Caenorhabditis elegans Serine/threonine-protein kinase par-1 (par-1)

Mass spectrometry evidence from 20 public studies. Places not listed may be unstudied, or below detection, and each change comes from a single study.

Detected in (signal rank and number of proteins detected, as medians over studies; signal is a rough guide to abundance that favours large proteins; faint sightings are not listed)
* young adult [no. 850 of 5200 (2 studies, 320 to 1400)]
* whole animal [no. 1700 of 5000 (3 studies, 1600 to 1800)]
* adult worm [no. 1200 of 2100 (1 study)]
* dauer larva [no. 1500 of 3100 (1 study)]
* whole organism [no. 1900 of 4500 (5 studies, 1700 to 2900)]
* L4 larva [no. 2500 of 6000 (1 study)]
* whole body [no. 2500 of 5100 (6 studies, 1200 to 2800)]

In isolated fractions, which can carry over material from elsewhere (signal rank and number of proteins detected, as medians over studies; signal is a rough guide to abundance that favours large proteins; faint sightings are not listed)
* whole-animal lysate, insoluble fraction [no. 700 of 2700 (1 study)]

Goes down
* L3 larvae (exiting dauer) vs dauer larvae, in whole daf-2(e1370) mutant Caenorhabditis elegans larvae: 5-fold (n=3)
* added Sip1 vs no added chaperone, in insoluble fraction of lysate from non-synchronized hsp-17 deletion Caenorhabditis elegans heated at 37 °C: 2.1-fold (n=4)

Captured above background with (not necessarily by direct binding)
* DAF-16::TurboID pull-down vs control line pull-down, wild-type background, in streptavidin pull-downs of biotinylated proteins from whole Caenorhabditis elegans animals: 33-fold (n=3)